# Tmpo, Lamina-associated polypeptide 2, isoforms alpha/zeta in Mus musculus (entries 1 to 210 of 631)

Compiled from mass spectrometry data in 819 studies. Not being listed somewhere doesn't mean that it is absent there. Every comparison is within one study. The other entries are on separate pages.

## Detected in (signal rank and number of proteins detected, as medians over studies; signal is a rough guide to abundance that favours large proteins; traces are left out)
• hepatoma cells | no. 59 of 8600 (1 study)
• inhibitory forebrain neurons | no. 41 of 3800 (1 study)
• induced regulatory T cells | no. 79 of 3800 (1 study)
• hematopoietic stem cells | no. 58 of 1500 (3 studies, 44 to 150)
• pancreatic cancer cells | no. 130 of 7100 (1 study)
• marginal zone B cells | no. 120 of 4900 (1 study)
• splenic marginal zone B cells | no. 120 of 4900 (1 study)
• glomerular endothelial cells | no. 110 of 4000 (1 study)
• spleen B cells | no. 150 of 5900 (2 studies, 62 to 230)
• bone marrow pro/pre-B cells | no. 120 of 4200 (1 study)
• bone marrow monocytes | no. 130 of 4100 (1 study)
• bone marrow inflammatory monocytes | no. 170 of 6700 (1 study)
• naive CD8+ T cells | no. 150 of 4700 (2 studies, 110 to 190)
• intestinal epithelial cells | no. 190 of 7300 (1 study)
• mast cells | no. 190 of 6600 (1 study)
• thymus | no. 210 of 7800 (3 studies, 160 to 1600)
• orthotopic ovarian tumor | no. 74 of 930 (1 study)
• naive CD4+ T cells | no. 140 of 3500 (4 studies, 94 to 390)
• embryonic cerebral cortex | no. 210 of 6200 (2 studies, 150 to 260)
• kidney glomerulus | no. 250 of 8800 (1 study)
• splenic CD4+ T cells | no. 110 of 1700 (1 study)
• kidney abscess (Mus musculus with Staphylococcus aureus) | no. 120 of 2100 (1 study)
• cancer-associated fibroblasts | no. 210 of 5500 (1 study)
• activated B cells | no. 260 of 7800 (2 studies, 200 to 320)
• renal proximal tubule cells | no. 140 of 2000 (1 study)
• B cells | no. 230 of 6000 (3 studies, 150 to 1200)
• muscle satellite cells | no. 160 of 2700 (1 study)
• cerebral microvessels | no. 150 of 2300 (1 study)
• pluripotent stem cells | no. 260 of 7000 (1 study)
• mIMCD-3 cells | no. 220 of 5100 (2 studies, 130 to 310)
• colon crypt stem cells | no. 120 of 1600 (1 study)
• preMegE bone marrow progenitors | no. 200 of 4200 (1 study)
• spinal cord macrophages | no. 300 of 8400 (1 study)
• CD8+ T cells | no. 260 of 6500 (15 studies, middle half 200 to 370)
• leukemia stem cells | no. 260 of 6100 (2 studies, 240 to 280)
• cortical thymic epithelial cells | no. 180 of 2900 (1 study)
• T cells | no. 240 of 5100 (4 studies, 140 to 370)
• MH22a cells | no. 260 of 6300 (1 study)
• cytotoxic T cells | no. 280 of 6600 (5 studies, 250 to 420)
• mesangial cells | no. 200 of 3500 (1 study)
• lung adenocarcinoma cells | no. 260 of 5500 (1 study)
• colon absorptive progenitor cells | no. 140 of 1600 (1 study)
• preCFU-E bone marrow progenitors | no. 230 of 4400 (1 study)
• blood myeloid cells | no. 270 of 6000 (1 study)
• colon enterocytes | no. 140 of 1500 (1 study)
• brain endothelial cells | no. 200 of 3100 (7 studies, 110 to 360)
• activated CD4+ T cells | no. 240 of 4600 (2 studies, 230 to 260)
• lung endothelial cells | no. 110 of 900 (1 study)
• CGR8 cells | no. 290 of 6000 (1 study)
• MutuDC cells | no. 300 of 6400 (1 study)
• macrophages | no. 280 of 5500 (2 studies, 230 to 340)
• heart endothelial cells | no. 110 of 820 (1 study)
• fetal liver HSPCs | no. 240 of 3800 (1 study)
• alveolar type 2 cells | no. 240 of 3700 (1 study)
• cardiac endothelial cells | no. 180 of 2100 (1 study)
• retinal progenitor cells | no. 280 of 4700 (1 study)
• forearm bone | no. 320 of 6400 (1 study)
• MEF cells | no. 290 of 5100 (1 study)
• blood progenitor cells | no. 370 of 8300 (1 study)
• spleen | no. 320 of 6100 (13 studies, middle half 230 to 560)
• LM3 cells | no. 320 of 5800 (1 study)
• liver endothelial cells | no. 270 of 4100 (1 study)
• abscess interface (Mus musculus with Staphylococcus aureus) | no. 200 of 2200 (1 study)
• CD4+ T cells | no. 330 of 6100 (9 studies, middle half 180 to 720)
• γδT17 cells | no. 340 of 6100 (1 study)
• bone marrow neutrophils | no. 280 of 4000 (3 studies, 250 to 560)
• pelvis | no. 340 of 6100 (1 study)
• neuroblastoma tumor | no. 400 of 8200 (2 studies, 350 to 450)
• lung tumor | no. 310 of 5000 (2 studies, 140 to 480)
• natural killer cells | no. 300 of 4600 (2 studies, 120 to 490)
• AML cells | no. 340 of 5600 (1 study)
• astrocytes | no. 380 of 6800 (2 studies, 320 to 430)
• dorsal root ganglion macrophages | no. 200 of 1900 (1 study)
• cortical neurons (Mus musculus with West Nile virus) | no. 330 of 4800 (1 study)
• T-cell blasts | no. 310 of 4100 (1 study)
• colon tuft cells | no. 140 of 830 (1 study)
• neural stem cells | no. 290 of 3600 (4 studies, 230 to 650)
• small intestine epithelium | no. 320 of 4200 (2 studies, 140 to 500)
• fibroblasts | no. 390 of 6400 (2 studies, 190 to 590)
• intestine | no. 430 of 7600 (3 studies, 270 to 810)
• lymph node T cells | no. 420 of 7000 (1 study)
• Pfa1 cells | no. 320 of 4100 (1 study)
• intestinal organoids | no. 340 of 4600 (3 studies, 260 to 410)
• neural retina | no. 400 of 6200 (2 studies, 210 to 600)
• colon secretory progenitor cells | no. 170 of 1100 (1 study)
• Hoxb8 progenitor cells | no. 360 of 4800 (1 study)
• glomeruli | no. 540 of 9700 (1 study)
• MC3T3 cells | no. 120 of 480 (1 study)
• myeloid-derived suppressor cells | no. 100 of 340 (1 study)
• kidney medullary cells | no. 370 of 4200 (1 study)
• spermatogonia | no. 440 of 5900 (2 studies, 370 to 500)
• AML12 cells | no. 360 of 4100 (3 studies, 310 to 960)
• immortalized bone marrow-derived macrophages | no. 380 of 4400 (5 studies, 220 to 1400)
• Neuro-2a cells | no. 410 of 5200 (4 studies, 160 to 760)
• lung tumor-derived cells | no. 240 of 1800 (1 study)
• cortical cultures | no. 300 of 2700 (2 studies, 58 to 540)
• intestinal crypt (Paneth cell-enriched) | no. 180 of 1000 (1 study)
• Hoxb8-derived neutrophils | no. 360 of 3900 (1 study)
• IMG microglial cells | no. 520 of 7700 (2 studies, 510 to 540)
• spinal cord stem cell cultures | no. 420 of 4900 (1 study)
• mammary tumor cells | no. 310 of 2800 (2 studies, 300 to 320)
• stomach | no. 520 of 7700 (3 studies, 420 to 730)
• microglia | no. 450 of 5600 (10 studies, middle half 260 to 760)
• peritoneal exudate cells | no. 420 of 4700 (1 study)
• skeletal muscle endothelial cells | no. 170 of 810 (1 study)
• KP-1 cells | no. 370 of 3600 (1 study)
• colon (Mus musculus with Citrobacter rodentium) | no. 430 of 4700 (1 study)
• paw skin | no. 520 of 6900 (2 studies, 460 to 570)
• tail tendon | no. 300 of 2300 (1 study)
• anterior presomitic mesoderm | no. 540 of 7500 (1 study)
• lung | no. 450 of 5000 (21 studies, middle half 290 to 820)
• activated T cells | no. 300 of 2300 (1 study)
• TtT/GF cells | no. 280 of 2000 (1 study)
• LLC cells | no. 470 of 5500 (1 study)
• spermatocytes | no. 530 of 7000 (1 study)
• muscle stem cells | no. 490 of 5900 (2 studies, 220 to 760)
• PMJ2-R cells | no. 120 of 370 (1 study)
• C2C12 cells | no. 500 of 6100 (2 studies, 460 to 550)
• sublingual gland | no. 400 of 3900 (1 study)
• KPK cells | no. 390 of 3700 (1 study)
• embryonic fibroblasts | no. 450 of 4800 (26 studies, middle half 380 to 710)
• pre-B cells | no. 360 of 3000 (2 studies, 190 to 520)
• NSC-34 cells | no. 520 of 6300 (1 study)
• posterior presomitic mesoderm | no. 570 of 7400 (1 study)
• large intestine | no. 570 of 7300 (1 study)
• cortical neurons | no. 490 of 5200 (8 studies, middle half 330 to 1700)
• EpH4 cells | no. 290 of 1800 (1 study)
• head | no. 520 of 5800 (1 study)
• B16 cells | no. 510 of 5600 (1 study)
• somites | no. 600 of 7500 (1 study)
• lung neutrophils | no. 440 of 4000 (2 studies, 430 to 440)
• Paneth cells | no. 480 of 4600 (1 study)
• glomerulus | no. 460 of 4200 (5 studies, 320 to 600)
• splenic red pulp macrophages | no. 570 of 6400 (1 study)
• Paneth cells (Mus musculus with Salmonella enterica) | no. 480 of 4600 (1 study)
• thoracic aorta | no. 480 of 4400 (2 studies, 280 to 680)
• forepaw | no. 420 of 3500 (1 study)
• Th2 cells | no. 610 of 7200 (2 studies, 340 to 880)
• embryonic stem cells | no. 510 of 4900 (26 studies, middle half 350 to 780)
• blood basophils | no. 440 of 3700 (1 study)
• Y1 cells | no. 430 of 3400 (1 study)
• ovary | no. 610 of 6900 (2 studies, 360 to 860)
• 3T3-L1 adipocytes | no. 400 of 3000 (1 study)
• bone marrow | no. 380 of 2600 (5 studies, 190 to 530)
• podocytes | no. 540 of 5500 (2 studies, 540 to 550)
• calvaria | no. 500 of 4600 (1 study)
• cerebellum | no. 440 of 3500 (12 studies, middle half 410 to 580)
• femur | no. 460 of 3700 (2 studies, 270 to 640)
• Th17 cells | no. 520 of 4600 (2 studies, 500 to 530)
• Ba/F3 cells | no. 540 of 4900 (3 studies, 330 to 610)
• superior mesenteric artery | no. 380 of 2400 (1 study)
• rod photoreceptors | no. 250 of 1100 (1 study)
• J774A.1 cells (Mus musculus with Mycobacterium smegmatis) | no. 160 of 430 (1 study)
• NCU10K cells | no. 470 of 3600 (1 study)
• MIN6 cells | no. 600 of 5600 (2 studies, 500 to 700)
• cortical cultures (Mus musculus with Human alphaherpesvirus 1) | no. 520 of 4100 (1 study)
• aortic root | no. 400 of 2400 (1 study)
• nucleus pulposus | no. 530 of 4300 (1 study)
• NIH-3T3 cells | no. 530 of 4300 (9 studies, middle half 320 to 910)
• lung fibroblasts | no. 690 of 7100 (1 study)
• bone marrow myeloid cells | no. 140 of 300 (1 study)
• RAW264.7 cells | no. 580 of 4900 (5 studies, 280 to 1600)
• intestinal crypts | no. 510 of 3800 (2 studies, 360 to 660)
• retina | no. 460 of 3000 (16 studies, middle half 340 to 590)
• neural progenitor cells | no. 410 of 2400 (3 studies, 140 to 900)
• neocortex | no. 610 of 5100 (1 study)
• CT26 cells | no. 390 of 2100 (1 study)
• spinal cord neural stem cells | no. 630 of 5400 (1 study)
• trachea | no. 310 of 1300 (1 study)
• sciatic nerve | no. 690 of 6400 (5 studies, 550 to 710)
• back skin | no. 520 of 3600 (1 study)
• liver sinusoidal endothelial cells | no. 700 of 6500 (1 study)
• jejunum | no. 640 of 5400 (3 studies, 530 to 3200)
• bEnd.3 cells | no. 640 of 5300 (2 studies, 470 to 820)
• intestinal dendritic cells | no. 210 of 580 (1 study)
• small cell lung cancer cells | no. 680 of 5700 (1 study)
• RIL-175 cells | no. 400 of 1900 (1 study)
• cortical projection neurons | no. 350 of 1400 (1 study)
• circle of Willis | no. 580 of 4000 (1 study)
• gonadal white adipocytes | no. 810 of 7600 (1 study)
• peritoneal macrophages | no. 760 of 6800 (1 study)
• bone marrow stromal cells | no. 260 of 800 (1 study)
• primary myoblasts | no. 670 of 5000 (2 studies, 280 to 1100)
• visceral adipose tissue | no. 760 of 6300 (2 studies, 640 to 880)
• activated splenocytes | no. 680 of 5000 (1 study)
• iKras PDAC cells | no. 690 of 5100 (1 study)
• tenocytes | no. 760 of 6200 (1 study)
• BV-2 cells | no. 760 of 6000 (5 studies, 310 to 1500)
• small intestine | no. 760 of 6000 (2 studies, 680 to 850)
• afferent mesenteric lymph | no. 180 of 330 (1 study)
• E0771 cells | no. 770 of 6000 (1 study)
• Pfa1 embryonic fibroblasts | no. 440 of 1900 (1 study)
• skin fibroblasts | no. 750 of 5400 (1 study)
• blastocyst | no. 670 of 4300 (4 studies, 410 to 700)
• hepatocellular carcinoma tumor | no. 340 of 1100 (1 study)
• peritoneal mast cells | no. 710 of 4700 (1 study)
• bone marrow-derived macrophages | no. 690 of 4300 (12 studies, middle half 450 to 1100)
• aorta | no. 560 of 2800 (6 studies, 330 to 660)
• N9 microglia | no. 850 of 6300 (1 study)
• GT1-7 cells | no. 650 of 3700 (1 study)
• pancreas | no. 940 of 7400 (2 studies, 710 to 1200)
• seminal vesicle | no. 260 of 560 (1 study)
• C2C12 myotubes | no. 670 of 3700 (4 studies, 470 to 1100)
• dorsal root ganglion | no. 970 of 7900 (3 studies, 920 to 1100)
• submandibular gland | no. 680 of 3900 (1 study)
• right atrium | no. 820 of 5500 (2 studies, 480 to 1100)
• forebrain | no. 960 of 7600 (1 study)
• colonic mucus | no. 430 of 1500 (1 study)
• colon | no. 640 of 3300 (12 studies, middle half 540 to 850)
• left atrium | no. 820 of 5300 (2 studies, 550 to 1100)